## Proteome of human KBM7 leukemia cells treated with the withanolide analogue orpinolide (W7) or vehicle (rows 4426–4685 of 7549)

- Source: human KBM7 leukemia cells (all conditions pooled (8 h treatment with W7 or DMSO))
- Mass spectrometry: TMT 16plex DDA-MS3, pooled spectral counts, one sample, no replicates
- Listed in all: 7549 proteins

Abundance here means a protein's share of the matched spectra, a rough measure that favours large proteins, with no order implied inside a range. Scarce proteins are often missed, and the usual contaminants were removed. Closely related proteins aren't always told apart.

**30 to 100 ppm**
- Alpha- and gamma-adaptin-binding protein p34 (AAGAB)
- ATP-binding cassette sub-family B member 10, mitochondrial (ABCB10)
- Lysophosphatidylserine lipase ABHD12 (ABHD12)
- Acyl-CoA-binding domain-containing protein 5 (ACBD5)
- Lysosomal acid phosphatase (ACP2)
- ADP-dependent glucokinase (ADPGK)
- 1-acyl-sn-glycerol-3-phosphate acyltransferase gamma (AGPAT3)
- Aryl hydrocarbon receptor repressor (AHRR)
- 5-aminolevulinate synthase, non-specific, mitochondrial (ALAS1)
- Nucleic acid dioxygenase ALKBH1 (ALKBH1)
- AMP deaminase 3 (AMPD3)
- Ankyrin repeat domain-containing protein 54 (ANKRD54)
- Apolipoprotein L2 (APOL2)
- Aprataxin (APTX)
- Arfaptin-2 (ARFIP2)
- Arylsulfatase B (ARSB)
- Phospholipid-transporting ATPase IH (ATP11A)
- ATP synthase F(0) complex subunit g, mitochondrial (ATP5MG)
- ATP synthase F(0) complex subunit k, mitochondrial (ATP5MK)
- V-type proton ATPase subunit F (ATP6V1F)
- Aurora kinase B (AURKB)
- Late secretory pathway protein AVL9 homolog (AVL9)
- Barrier-to-autointegration factor (BANF1)
- BH3-interacting domain death agonist (BID)
- Baculoviral IAP repeat-containing protein 2 (BIRC2)
- Serine hydrolase BPHL (BPHL)
- Bromodomain-containing protein 9 (BRD9)
- BSD domain-containing protein 1 (BSDC1)
- Macrophage-capping protein (CAPG)
- Calpain-7 (CAPN7)
- Carnosine N-methyltransferase (CARNMT1)
- Probable cysteine--tRNA ligase, mitochondrial (CARS2)
- Protein CBFA2T2 (CBFA2T2)
- Coiled-coil domain-containing protein 117 (CCDC117)
- CD48 antigen (CD48)
- Complement decay-accelerating factor (CD55)
- Cell division cycle-associated protein 3 (CDCA3)
- Centromere protein N (CENPN)
- Centromere protein U (CENPU)
- Centrosomal protein of 78 kDa (CEP78)
- Inhibitor of nuclear factor kappa-B kinase subunit alpha (CHUK)
- H(+)/Cl(-) exchange transporter 5 (CLCN5)
- C-Maf-inducing protein (CMIP)
- CCR4-NOT transcription complex subunit 11 (CNOT11)
- Conserved oligomeric Golgi complex subunit 8 (COG8)
- Copine-8 (CPNE8)
- Carnitine O-acetyltransferase (CRAT)
- Protein cereblon (CRBN)
- Cyclic AMP-responsive element-binding protein 1 (CREB1)
- Adapter molecule crk (CRK)
- Src substrate cortactin (CTTN)
- Cytoplasmic tRNA 2-thiolation protein 2 (CTU2)
- Cytochrome P450 2S1 (CYP2S1)
- Death-associated protein kinase 3 (DAPK3)
- ATP-dependent DNA helicase DDX31 (DDX31)
- Putative pre-mRNA-splicing factor ATP-dependent RNA helicase DHX32 (DHX32)
- DnaJ homolog subfamily B member 4 (DNAJB4)
- Sister chromatid cohesion protein DCC1 (DSCC1)
- Dual specificity protein phosphatase 23 (DUSP23)
- Cytoplasmic dynein 1 light intermediate chain 2 (DYNC1LI2)
- EEIG family member 2 (EEIG2)
- ELMO domain-containing protein 2 (ELMOD2)
- Mitochondrial enolase superfamily member 1 (ENOSF1)
- Transcriptional regulator ERG (ERG)
- Endothelial cell-selective adhesion molecule (ESAM)
- Exostosin-like 3 (EXTL3)
- Fanconi anemia core complex-associated protein 100 (FAAP100)
- Oxaloacetate tautomerase FAHD2A, mitochondrial (FAHD2A)
- Protein FAM193B (FAM193B)
- Protein FAM83D (FAM83D)
- Fatty acyl-CoA reductase 2 (FAR2)
- F-box only protein 3 (FBXO3)
- F-box only protein 30 (FBXO30)
- Peptidyl-prolyl cis-trans isomerase FKBP2 (FKBP2)
- Forkhead box protein P1 (FOXP1)
- Plasma alpha-L-fucosidase (FUCA2)
- GRB2-associated-binding protein 1 (GAB1)
- Glia maturation factor beta (GMFB)
- Bifunctional UDP-N-acetylglucosamine 2-epimerase/N-acetylmannosamine kinase (GNE)
- Golgi phosphoprotein 3-like (GOLPH3L)
- EKC/KEOPS complex subunit GON7 (GON7)
- G-protein-signaling modulator 1 (GPSM1)
- Glycogen synthase kinase-3 beta (GSK3B)
- Putative GTP-binding protein 6 (GTPBP6)
- E3 ubiquitin-protein ligase HACE1 (HACE1)
- HCLS1-associated protein X-1 (HAX1)
- Heme-binding protein 1 (HEBP1)
- 3-hydroxyisobutyrate dehydrogenase, mitochondrial (HIBADH)
- HLA class II histocompatibility antigen, DR alpha chain (HLA-DRA)
- Iron-sulfur cluster co-chaperone protein HscB (HSCB)
- Heat shock factor protein 1 (HSF1)
- Insulin-like growth factor 1 receptor (IGF1R)
- Interleukin-17 receptor A (IL17RA)
- U3 small nucleolar ribonucleoprotein protein IMP3 (IMP3)
- INO80 complex subunit D (INO80D)
- Inositol hexakisphosphate kinase 1 (IP6K1)
- Interferon-stimulated 20 kDa exonuclease-like 2 (ISG20L2)
- Inositol-tetrakisphosphate 1-kinase (ITPK1)
- Protein Jade-3 (JADE3)
- KAT8 regulatory NSL complex subunit 3 (KANSL3)
- Kelch repeat and BTB domain-containing protein 8 (KBTBD8)
- KH homology domain-containing protein 4 (KHDC4)
- Kinesin heavy chain isoform 5C (KIF5C)
- Kinesin-like protein KIF7 (KIF7)
- Histone-lysine N-methyltransferase KMT5B (KMT5B)
- Kynurenine--oxoglutarate transaminase 1 (KYAT1)
- Lethal(3)malignant brain tumor-like protein 2 (L3MBTL2)
- Lysosome-associated membrane glycoprotein 1 (LAMP1)
- Ragulator complex protein LAMTOR5 (LAMTOR5)
- Serine/threonine-protein kinase LATS1 (LATS1)
- Low-density lipoprotein receptor (LDLR)
- Lipoma-preferred partner (LPP)
- Leupaxin (LPXN)
- Leucine zipper transcription factor-like protein 1 (LZTFL1)
- ADP-ribose glycohydrolase MACROD1 (MACROD1)
- m-AAA protease-interacting protein 1, mitochondrial (MAIP1)
- Dual specificity mitogen-activated protein kinase kinase 3 (MAP2K3)
- C-Jun-amino-terminal kinase-interacting protein 3 (MAPK8IP3)
- Myocyte-specific enhancer factor 2C (MEF2C)
- Meiosis-specific coiled-coil domain-containing protein MEIOC (MEIOC)
- Menin (MEN1)
- MICOS complex subunit MIC13 (MICOS13)
- Calcium uptake protein 2, mitochondrial (MICU2)
- Protein ENL (MLLT1)
- Large ribosomal subunit protein uL13m (MRPL13)
- Large ribosomal subunit protein mL37 (MRPL37)
- Large ribosomal subunit protein mL38 (MRPL38)
- Small ribosomal subunit protein mS27 (MRPS27)
- Nuclear receptor coactivator 4 (NCOA4)
- NADH dehydrogenase [ubiquinone] 1 alpha subcomplex subunit 2 (NDUFA2)
- H/ACA ribonucleoprotein complex subunit 3 (NOP10)
- Ribosome biogenesis protein NSA2 homolog (NSA2)
- Endonuclease III-like protein 1 (NTHL1)
- NudC domain-containing protein 2 (NUDCD2)
- 2'-5'-oligoadenylate synthase 2 (OAS2)
- Origin recognition complex subunit 6 (ORC6)
- Oxysterol-binding protein-related protein 6 (OSBPL6)
- Protein PALS1 (PALS1)
- Pannexin-1 (PANX1)
- Programmed cell death protein 6 (PDCD6)
- Polyhomeotic-like protein 1 (PHC1)
- Phosphatidylinositol 3-kinase regulatory subunit beta (PIK3R2)
- Phosphatidylinositol 4-phosphate 5-kinase type-1 gamma (PIP5K1C)
- Cytosolic phospholipase A2 (PLA2G4A)
- Pleckstrin homology domain-containing family M member 2 (PLEKHM2)
- Paraneoplastic antigen Ma2 (PNMA2)
- Nuclear inhibitor of protein phosphatase 1 (PPP1R8)
- Prolyl endopeptidase-like (PREPL)
- cAMP-dependent protein kinase catalytic subunit beta (PRKACB)
- Protein kinase C eta type (PRKCH)
- Protein kinase C iota type (PRKCI)
- Protein arginine N-methyltransferase 9 (PRMT9)
- Proline and serine-rich protein 2 (PROSER2)
- Phosphoribosyl pyrophosphate synthase-associated protein 1 (PRPSAP1)
- Proline-rich protein 3 (PRR3)
- Pentatricopeptide repeat-containing protein 1, mitochondrial (PTCD1)
- PX domain-containing protein kinase-like protein (PXK)
- Ras-related protein Rab-23 (RAB23)
- RAS guanyl-releasing protein 2 (RASGRP2)
- Retinol dehydrogenase 14 (RDH14)
- Inactive rhomboid protein 2 (RHBDF2)
- Receptor-interacting serine/threonine-protein kinase 3 (RIPK3)
- E3 ubiquitin-protein ligase RNF181 (RNF181)
- E3 ubiquitin-protein ligase RNF25 (RNF25)
- Large ribosomal subunit protein eL38 (RPL38)
- Ribosomal protein uL30-like (RPL7L1)
- Ribonuclease P protein subunit p38 (RPP38)
- Ribosomal protein S6 kinase alpha-4 (RPS6KA4)
- Ribosomal protein S6 kinase alpha-5 (RPS6KA5)
- Ras-related protein R-Ras (RRAS)
- Ribonucleoside-diphosphate reductase subunit M2 B (RRM2B)
- Radical S-adenosyl methionine domain-containing protein 1, mitochondrial (RSAD1)
- Probable ribosome biogenesis protein RLP24 (RSL24D1)
- Rotatin (RTTN)
- RING1 and YY1-binding protein (RYBP)
- Histone deacetylase complex subunit SAP130 (SAP130)
- Sec1 family domain-containing protein 2 (SCFD2)
- Protein SCO2 homolog, mitochondrial (SCO2)
- Selenocysteine insertion sequence-binding protein 2-like (SECISBP2L)
- Sentrin-specific protease 7 (SENP7)
- Septin-1 (SEPTIN1)
- Histone-lysine N-methyltransferase SETD1B (SETD1B)
- Histone-lysine N-methyltransferase SETD5 (SETD5)
- Splicing factor, suppressor of white-apricot homolog (SFSWAP)
- Shugoshin 1 (SGO1)
- NAD-dependent protein deacylase sirtuin-5, mitochondrial (SIRT5)
- Sodium bicarbonate cotransporter 3 (SLC4A7)
- Structure-specific endonuclease subunit SLX4 (SLX4)
- U1 small nuclear ribonucleoprotein C (SNRPC)
- Sorting nexin-30 (SNX30)
- Suppressor of cytokine signaling 2 (SOCS2)
- Superoxide dismutase [Mn], mitochondrial (SOD2)
- Kinetochore protein Spc24 (SPC24)
- Signal peptidase complex subunit 1 (SPCS1)
- Protein spire homolog 1 (SPIRE1)
- Serine/threonine-protein kinase 11-interacting protein (STK11IP)
- Small ubiquitin-related modifier 1 (SUMO1)
- Surfeit locus protein 2 (SURF2)
- E3 ubiquitin-protein ligase synoviolin (SYVN1)
- Transcription initiation factor TFIID subunit 7 (TAF7)
- 3'-5' RNA nuclease TATDN2 (TATDN2)
- TBC1 domain family member 10A (TBC1D10A)
- TBC1 domain family member 10B (TBC1D10B)
- TBC1 domain family member 24 (TBC1D24)
- TBC domain-containing protein kinase-like protein (TBCK)
- Transcription factor 12 (TCF12)
- V-type proton ATPase 116 kDa subunit a 3 (TCIRG1)
- Tudor domain-containing protein 3 (TDRD3)
- Telomeric repeat-binding factor 1 (TERF1)
- Alpha-globin transcription factor CP2 (TFCP2)
- TGF-beta receptor type-1 (TGFBR1)
- Threonine synthase-like 1 (THNSL1)
- Serine/threonine-protein kinase tousled-like 1 (TLK1)
- Transmembrane protein 106B (TMEM106B)
- Transmembrane protein 115 (TMEM115)
- Transmembrane protein 131-like (TMEM131L)
- Tumor necrosis factor alpha-induced protein 3 (TNFAIP3)
- Tumor necrosis factor receptor superfamily member 10B (TNFRSF10B)
- Poly [ADP-ribose] polymerase tankyrase-1 (TNKS)
- Tropomyosin beta chain (TPM2)
- TNF receptor-associated factor 6 (TRAF6)
- Tripartite motif-containing protein 16 (TRIM16)
- Tripartite motif-containing protein 26 (TRIM26)
- Tripartite motif-containing protein 5 (TRIM5)
- tRNA methyltransferase 10 homolog A (TRMT10A)
- tRNA:m(4)X modification enzyme TRM13 homolog (TRMT13)
- tRNA-splicing endonuclease subunit Sen2 (TSEN2)
- Tetratricopeptide repeat protein 21B (TTC21B)
- Tetratricopeptide repeat protein 5 (TTC5)
- Tuftelin (TUFT1)
- Thioredoxin-like protein 4A (TXNL4A)
- Uveal autoantigen with coiled-coil domains and ankyrin repeats (UACA)
- Ubiquitin-protein ligase E3B (UBE3B)
- Ubiquitin-like protein 7 (UBL7)
- Ubinuclein-2 (UBN2)
- Uridine-cytidine kinase-like 1 (UCKL1)
- Upstream stimulatory factor 2 (USF2)
- Ubiquitin carboxyl-terminal hydrolase 40 (USP40)
- Vang-like protein 1 (VANGL1)
- Vezatin (VEZT)
- Transcription cofactor vestigial-like protein 4 (VGLL4)
- Vacuolar ATPase assembly protein VMA12 (VMA12)
- Vacuole membrane protein 1 (VMP1)
- Vacuolar protein sorting-associated protein 37A (VPS37A)
- Vacuolar protein sorting-associated protein 41 homolog (VPS41)
- WW domain-binding protein 4 (WBP4)
- GATOR2 complex protein WDR24 (WDR24)
- WD repeat-containing protein 55 (WDR55)
- GATOR2 complex protein WDR59 (WDR59)
- Wee1-like protein kinase (WEE1)
- Protein YIPF3 (YIPF3)
- Zinc finger and BTB domain-containing protein 34 (ZBTB34)
- Zinc finger CCCH domain-containing protein 3 (ZC3H3)
- AN1-type zinc finger protein 1 (ZFAND1)
- Zinc finger protein 143 (ZNF143)
- Zinc finger protein 462 (ZNF462)
- Zinc finger protein 8 (ZNF8)
- Zinc-regulated GTPase metalloprotein activator 1C (ZNG1C)
- Protein zwilch homolog (ZWILCH)
- Outer kinetochore KNL1 complex subunit ZWINT (ZWINT)